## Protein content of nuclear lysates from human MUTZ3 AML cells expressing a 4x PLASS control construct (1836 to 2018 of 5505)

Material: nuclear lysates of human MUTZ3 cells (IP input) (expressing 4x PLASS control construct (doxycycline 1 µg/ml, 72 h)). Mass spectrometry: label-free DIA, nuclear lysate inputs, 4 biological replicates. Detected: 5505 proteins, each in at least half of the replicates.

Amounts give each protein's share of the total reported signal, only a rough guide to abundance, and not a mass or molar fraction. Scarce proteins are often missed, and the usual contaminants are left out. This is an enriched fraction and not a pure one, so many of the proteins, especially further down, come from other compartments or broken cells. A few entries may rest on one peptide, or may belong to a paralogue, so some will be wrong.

| gene | protein id | name | abundance (ppm) | seen in |
| --- | --- | --- | --- | --- |
| MRPL2 | Q5T653 | Large ribosomal subunit protein uL2m | 63 | 4/4 |
| DCTN2 | Q13561 | Dynactin subunit 2 | 63 | 4/4 |
| SFXN2 | Q96NB2 | Sideroflexin-2 | 63 | 4/4 |
| SENP3 | Q9H4L4 | Sentrin-specific protease 3 | 63 | 4/4 |
| SNX2 | O60749 | Sorting nexin-2 | 63 | 4/4 |
| NCAPG | Q9BPX3 | Condensin complex subunit 3 | 62 | 4/4 |
| CKS1B | P61024 | Cyclin-dependent kinases regulatory subunit 1 | 62 | 4/4 |
| HTRA2 | O43464 | Serine protease HTRA2, mitochondrial | 62 | 4/4 |
| FAM76B | Q5HYJ3 | Protein FAM76B | 62 | 4/4 |
| ZNF148 | Q9UQR1 | Zinc finger protein 148 | 62 | 4/4 |
| RNPC3 | Q96LT9 | RNA-binding region-containing protein 3 | 62 | 4/4 |
| CCT5 | P48643 | T-complex protein 1 subunit epsilon | 62 | 4/4 |
| ING3 | Q9NXR8 | Inhibitor of growth protein 3 | 62 | 4/4 |
| FIS1 | Q9Y3D6 | Mitochondrial fission 1 protein | 62 | 4/4 |
| MACF1 | H3BPE1 | Isoform of Q9UPN3, Microtubule-actin cross-linking factor 1, isoforms 6/7 | 62 | 4/4 |
| CIZ1 | Q9ULV3 | Cip1-interacting zinc finger protein | 62 | 4/4 |
| ERCC6L | Q2NKX8 | DNA excision repair protein ERCC-6-like | 62 | 4/4 |
| TMOD3 | Q9NYL9 | Tropomodulin-3 | 62 | 4/4 |
| ARHGAP1 | Q07960 | Rho GTPase-activating protein 1 | 62 | 4/4 |
| SNX5 | Q9Y5X3 | Sorting nexin-5 | 62 | 4/4 |
| AFG2A | Q8NB90 | ATPase family gene 2 protein homolog A | 62 | 4/4 |
| PDK3 | Q15120 | [Pyruvate dehydrogenase (acetyl-transferring)] kinase isozyme 3, mitochondrial | 62 | 4/4 |
| SMAP1 | Q8IYB5 | Stromal membrane-associated protein 1 | 62 | 4/4 |
| TXN | P10599 | Thioredoxin | 61 | 4/4 |
| CUTC | Q9NTM9 | Copper homeostasis protein cutC homolog | 61 | 4/4 |
| MRPL27 | Q9P0M9 | Large ribosomal subunit protein bL27m | 61 | 4/4 |
| SCO2 | O43819 | Protein SCO2 homolog, mitochondrial | 61 | 4/4 |
| RAB5A | P20339 | Ras-related protein Rab-5A | 61 | 4/4 |
| KMT2A | Q03164 | Histone-lysine N-methyltransferase 2A | 61 | 4/4 |
| GSK3A | P49840 | Glycogen synthase kinase-3 alpha | 61 | 4/4 |
| EXOC6 | Q8TAG9 | Exocyst complex component 6 | 61 | 4/4 |
| SAMM50 | Q9Y512 | Sorting and assembly machinery component 50 homolog | 61 | 4/4 |
| MRPL11 | Q9Y3B7 | Large ribosomal subunit protein uL11m | 61 | 4/4 |
| IFIT1 | P09914 | Antiviral innate immune response effector IFIT1 | 61 | 4/4 |
| PSMA1 | P25786 | Proteasome subunit alpha type-1 | 61 | 4/4 |
| TAF7 | Q15545 | Transcription initiation factor TFIID subunit 7 | 61 | 4/4 |
| ESYT2 | A0FGR8 | Extended synaptotagmin-2 | 61 | 4/4 |
| NMNAT1 | Q9HAN9 | Nicotinamide/nicotinic acid mononucleotide adenylyltransferase 1 | 61 | 4/4 |
| MARCKSL1 | P49006 | MARCKS-related protein | 61 | 4/4 |
| SRI | P30626 | Sorcin | 61 | 4/4 |
| INTS15 | Q96N11 | Integrator complex subunit 15 | 61 | 4/4 |
| NARS1 | O43776 | Asparagine--tRNA ligase, cytoplasmic | 61 | 4/4 |
| EXOSC1 | Q9Y3B2 | Exosome complex component CSL4 | 61 | 4/4 |
| PYCR1 | P32322 | Pyrroline-5-carboxylate reductase 1, mitochondrial | 61 | 4/4 |
| UBE2L6 | O14933 | Ubiquitin/ISG15-conjugating enzyme E2 L6 | 61 | 3/4 |
| HNRNPH3 | P31942 | Heterogeneous nuclear ribonucleoprotein H3 | 60 | 4/4 |
| SUPT7L | O94864 | STAGA complex 65 subunit gamma | 60 | 4/4 |
| NOL11 | Q9H8H0 | Nucleolar protein 11 | 60 | 4/4 |
| ADH5 | P11766 | Alcohol dehydrogenase class-3 | 60 | 4/4 |
| ADPRS | Q9NX46 | ADP-ribosylhydrolase ARH3 | 60 | 4/4 |
| CTNNA1 | P35221 | Catenin alpha-1 | 60 | 4/4 |
| KMT2B | Q9UMN6 | Histone-lysine N-methyltransferase 2B | 60 | 4/4 |
| TRAPPC3 | O43617 | Trafficking protein particle complex subunit 3 | 60 | 4/4 |
| NSRP1 | Q9H0G5 | Nuclear speckle splicing regulatory protein 1 | 60 | 4/4 |
| TRRAP | H0Y4W2 | Isoform of Q9Y4A5, Transformation/transcription domain-associated protein | 60 | 4/4 |
| PLCB1 | Q9NQ66 | 1-phosphatidylinositol 4,5-bisphosphate phosphodiesterase beta-1 | 60 | 4/4 |
| ITGB6 | P18564 | Integrin beta-6 | 60 | 4/4 |
| PRKCB | P05771 | Protein kinase C beta type | 60 | 4/4 |
| NIPSNAP1 | Q9BPW8 | Protein NipSnap homolog 1 | 60 | 4/4 |
| CAPRIN1 | Q14444 | Caprin-1 | 60 | 4/4 |
| GARS1 | P41250 | Glycine--tRNA ligase | 60 | 4/4 |
| MICU2 | Q8IYU8 | Calcium uptake protein 2, mitochondrial | 60 | 4/4 |
| EIF4G1 | Q04637 | Eukaryotic translation initiation factor 4 gamma 1 | 60 | 4/4 |
| ACAD11 | Q709F0 | Acyl-CoA dehydrogenase family member 11 | 59 | 4/4 |
| XAB2 | Q9HCS7 | Pre-mRNA-splicing factor SYF1 | 59 | 4/4 |
| TSR1 | Q2NL82 | Pre-rRNA-processing protein TSR1 homolog | 59 | 4/4 |
| BLOC1S1 | P78537 | Biogenesis of lysosome-related organelles complex 1 subunit 1 | 59 | 4/4 |
| ABRACL | Q9P1F3 | Costars family protein ABRACL | 59 | 4/4 |
| ZC3HAV1 | Q7Z2W4 | Zinc finger CCCH-type antiviral protein 1 | 59 | 4/4 |
| MGST2 | Q99735 | Microsomal glutathione S-transferase 2 | 59 | 4/4 |
| COX6B1 | P14854 | Cytochrome c oxidase subunit 6B1 | 59 | 4/4 |
| CCM2 | Q9BSQ5 | Cerebral cavernous malformations 2 protein | 59 | 4/4 |
| UIMC1 | Q96RL1 | BRCA1-A complex subunit RAP80 | 59 | 4/4 |
| AP3M1 | Q9Y2T2 | AP-3 complex subunit mu-1 | 59 | 4/4 |
| SAP30 | O75446 | Histone deacetylase complex subunit SAP30 | 59 | 4/4 |
| TBK1 | Q9UHD2 | Serine/threonine-protein kinase TBK1 | 59 | 4/4 |
| CERS2 | Q96G23 | Ceramide synthase 2 | 59 | 4/4 |
| PGRMC2 | O15173 | Membrane-associated progesterone receptor component 2 | 59 | 4/4 |
| RGS10 | O43665 | Regulator of G-protein signaling 10 | 59 | 4/4 |
| CAP1 | Q01518 | Adenylyl cyclase-associated protein 1 | 59 | 4/4 |
| IK | Q13123 | Protein Red | 59 | 4/4 |
| SLAIN2 | Q9P270 | SLAIN motif-containing protein 2 | 59 | 4/4 |
| NCF2 | P19878 | Neutrophil cytosol factor 2 | 59 | 4/4 |
| MRPL40 | Q9NQ50 | Large ribosomal subunit protein mL40 | 59 | 4/4 |
| RAI14 | Q9P0K7 | Ankycorbin | 59 | 4/4 |
| PPM1F | P49593 | Protein phosphatase 1F | 59 | 4/4 |
| C11orf98 | E9PRG8 | Uncharacterized protein C11orf98 | 59 | 4/4 |
| ANAPC16 | Q96DE5 | Anaphase-promoting complex subunit 16 | 59 | 4/4 |
| NFKB1 | P19838 | Nuclear factor NF-kappa-B p105 subunit | 59 | 4/4 |
| OXA1L | Q15070 | Mitochondrial inner membrane protein OXA1L | 58 | 4/4 |
| TEX10 | Q9NXF1 | Testis-expressed protein 10 | 58 | 4/4 |
| PALS2 | Q9NZW5 | Protein PALS2 | 58 | 4/4 |
| MRPL54 | Q6P161 | Large ribosomal subunit protein mL54 | 58 | 4/4 |
| RBM22 | Q9NW64 | Pre-mRNA-splicing factor RBM22 | 58 | 4/4 |
| NDUFB9 | Q9Y6M9 | NADH dehydrogenase [ubiquinone] 1 beta subcomplex subunit 9 | 58 | 4/4 |
| INIP | Q9NRY2 | SOSS complex subunit C | 58 | 4/4 |
| LSM14A | Q8ND56 | Protein LSM14 homolog A | 58 | 4/4 |
| DHX37 | Q8IY37 | Probable ATP-dependent RNA helicase DHX37 | 58 | 4/4 |
| GPS1 | Q13098 | COP9 signalosome complex subunit 1 | 58 | 4/4 |
| NAP1L1 | P55209 | Nucleosome assembly protein 1-like 1 | 58 | 4/4 |
| ZNF512 | Q96ME7 | Zinc finger protein 512 | 58 | 4/4 |
| RAB10 | P61026 | Ras-related protein Rab-10 | 58 | 4/4 |
| GHITM | Q9H3K2 | Growth hormone-inducible transmembrane protein | 58 | 4/4 |
| ZNF217 | O75362 | Zinc finger protein 217 | 57 | 4/4 |
| KAT14 | Q9H8E8 | Cysteine-rich protein 2-binding protein | 57 | 4/4 |
| NDUFAF3 | Q9BU61 | NADH dehydrogenase [ubiquinone] 1 alpha subcomplex assembly factor 3 | 57 | 4/4 |
| POLR2G | P62487 | DNA-directed RNA polymerase II subunit RPB7 | 57 | 4/4 |
| NDUFA6 | P56556 | NADH dehydrogenase [ubiquinone] 1 alpha subcomplex subunit 6 | 57 | 4/4 |
| USP14 | P54578 | Ubiquitin carboxyl-terminal hydrolase 14 | 57 | 4/4 |
| MRPS28 | Q9Y2Q9 | Small ribosomal subunit protein bS1m | 57 | 4/4 |
| OBSL1 | O75147 | Obscurin-like protein 1 | 57 | 4/4 |
| MCAT | Q8IVS2 | Malonyl-CoA-acyl carrier protein transacylase, mitochondrial | 57 | 4/4 |
| JAGN1 | Q8N5M9 | Protein jagunal homolog 1 | 57 | 4/4 |
| GNA11 | P29992 | Guanine nucleotide-binding protein subunit alpha-11 | 57 | 4/4 |
| RPS6KB2 | Q9UBS0 | Ribosomal protein S6 kinase beta-2 | 57 | 4/4 |
| BYSL | Q13895 | Bystin | 57 | 4/4 |
| YTHDC2 | Q9H6S0 | 3'-5' RNA helicase YTHDC2 | 57 | 4/4 |
| ARHGAP17 | Q68EM7 | Rho GTPase-activating protein 17 | 57 | 4/4 |
| DDT | P30046 | D-dopachrome decarboxylase | 57 | 4/4 |
| TTC19 | Q6DKK2 | Tetratricopeptide repeat protein 19, mitochondrial | 57 | 4/4 |
| CCDC47 | Q96A33 | PAT complex subunit CCDC47 | 57 | 4/4 |
| MED12 | Q93074 | Mediator of RNA polymerase II transcription subunit 12 | 57 | 4/4 |
| EIF4E | P06730 | Eukaryotic translation initiation factor 4E | 57 | 4/4 |
| MED10 | Q9BTT4 | Mediator of RNA polymerase II transcription subunit 10 | 57 | 4/4 |
| EIF4A2 | Q14240 | Eukaryotic initiation factor 4A-II | 56 | 4/4 |
| GNB4 | Q9HAV0 | Guanine nucleotide-binding protein subunit beta-4 | 56 | 4/4 |
| NUP37 | Q8NFH4 | Nucleoporin Nup37 | 56 | 4/4 |
| AHSA1 | O95433 | Activator of 90 kDa heat shock protein ATPase homolog 1 | 56 | 4/4 |
| DDOST | P39656 | Dolichyl-diphosphooligosaccharide--protein glycosyltransferase 48 kDa subunit | 56 | 4/4 |
| CCNB1 | P14635 | G2/mitotic-specific cyclin-B1 | 56 | 4/4 |
| CAST | P20810 | Calpastatin | 56 | 4/4 |
| STAT1 | P42224 | Signal transducer and activator of transcription 1-alpha/beta | 56 | 4/4 |
| ARPP19 | P56211 | cAMP-regulated phosphoprotein 19 | 56 | 4/4 |
| RCC1L | Q96I51 | RCC1-like G exchanging factor-like protein | 56 | 4/4 |
| MYL12B/MYL12A | O14950 | Myosin regulatory light chain 12B | 56 | 4/4 |
| CD2AP | Q9Y5K6 | CD2-associated protein | 56 | 4/4 |
| CDKN2AIPNL | Q96HQ2 | CDKN2AIP N-terminal-like protein | 56 | 4/4 |
| ISY1 | Q9ULR0 | Pre-mRNA-splicing factor ISY1 homolog | 56 | 4/4 |
| QRICH1 | Q2TAL8 | Transcriptional regulator QRICH1 | 56 | 4/4 |
| PCID2 | Q5JVF3 | PCI domain-containing protein 2 | 56 | 4/4 |
| DDX31 | Q9H8H2 | ATP-dependent DNA helicase DDX31 | 56 | 4/4 |
| NOP9 | Q86U38 | Nucleolar protein 9 | 56 | 4/4 |
| FXR1 | A0A8V8TMQ1 | Isoform of P51114, Fragile X mental retardation, autosomal homolog 1, isoform CRA_d | 56 | 4/4 |
| SORD | Q00796 | Sorbitol dehydrogenase | 56 | 4/4 |
| IFITM2 | Q01629 | Interferon-induced transmembrane protein 2 | 56 | 4/4 |
| CSE1L | P55060 | Exportin-2 | 56 | 4/4 |
| ECI2 | O75521 | Enoyl-CoA delta isomerase 2 | 56 | 4/4 |
| LARP7 | Q4G0J3 | La-related protein 7 | 56 | 4/4 |
| SMC2 | O95347 | Structural maintenance of chromosomes protein 2 | 56 | 4/4 |
| AKAP8 | O43823 | A-kinase anchor protein 8 | 56 | 4/4 |
| XAF1 | Q6GPH4 | XIAP-associated factor 1 | 55 | 4/4 |
| UTP18 | Q9Y5J1 | U3 small nucleolar RNA-associated protein 18 homolog | 55 | 4/4 |
| SRPRA | P08240 | Signal recognition particle receptor subunit alpha | 55 | 4/4 |
| HINT1 | P49773 | Adenosine 5'-monophosphoramidase HINT1 | 55 | 4/4 |
| DBT | P11182 | Lipoamide acyltransferase component of branched-chain alpha-keto acid dehydrogenase complex, mitochondrial | 55 | 4/4 |
| PSMC3IP | Q9P2W1 | Homologous-pairing protein 2 homolog | 55 | 4/4 |
| GATD1 | Q8NB37 | Glutamine amidotransferase-like class 1 domain-containing protein 1 | 55 | 4/4 |
| DDX51 | Q8N8A6 | ATP-dependent RNA helicase DDX51 | 55 | 4/4 |
| PPP1R9B | Q96SB3 | Neurabin-2 | 55 | 4/4 |
| NUP160 | Q12769 | Nuclear pore complex protein Nup160 | 55 | 4/4 |
| ARIH1 | Q9Y4X5 | E3 ubiquitin-protein ligase ARIH1 | 55 | 4/4 |
| NUP54 | Q7Z3B4 | Nucleoporin p54 | 55 | 4/4 |
| ZNF512B | Q96KM6 | Zinc finger protein 512B | 55 | 4/4 |
| TRIP12 | A0A6Q8PHK0 | Isoform of Q14669, E3 ubiquitin-protein ligase | 55 | 4/4 |
| RNF2 | Q99496 | E3 ubiquitin-protein ligase RING2 | 55 | 4/4 |
| SURF4 | O15260 | Surfeit locus protein 4 | 55 | 4/4 |
| ZNF638 | Q14966 | Zinc finger protein 638 | 55 | 4/4 |
| KDM2B | Q8NHM5 | Lysine-specific demethylase 2B | 55 | 4/4 |
| C17orf49 | F8W1H0 | Isoform of Q8IXM2, Chromosome 17 open reading frame 49 | 55 | 4/4 |
| STAP1 | Q9ULZ2 | Signal-transducing adaptor protein 1 | 55 | 4/4 |
| HNRNPUL1 | Q9BUJ2 | Heterogeneous nuclear ribonucleoprotein U-like protein 1 | 55 | 4/4 |
| RTCA | O00442 | RNA 3'-terminal phosphate cyclase | 55 | 4/4 |
| ZBTB33 | Q86T24 | Transcriptional regulator Kaiso | 55 | 4/4 |
| ELOA | Q14241 | Elongin-A | 55 | 4/4 |
| BRMS1L | Q5PSV4 | Breast cancer metastasis-suppressor 1-like protein | 54 | 4/4 |
| GLG1 | Q92896 | Golgi apparatus protein 1 | 54 | 4/4 |
| LANCL2 | Q9NS86 | LanC-like protein 2 | 54 | 4/4 |
| PACS1 | Q6VY07 | Phosphofurin acidic cluster sorting protein 1 | 54 | 4/4 |
| DDX54 | Q8TDD1 | ATP-dependent RNA helicase DDX54 | 54 | 4/4 |
| POLR2K | P53803 | DNA-directed RNA polymerases I, II, and III subunit RPABC4 | 54 | 4/4 |
| NFS1 | Q9Y697 | Cysteine desulfurase | 54 | 4/4 |
| HDLBP | Q00341 | Vigilin | 54 | 4/4 |
| RPS5 | P46782 | Small ribosomal subunit protein uS7 | 54 | 4/4 |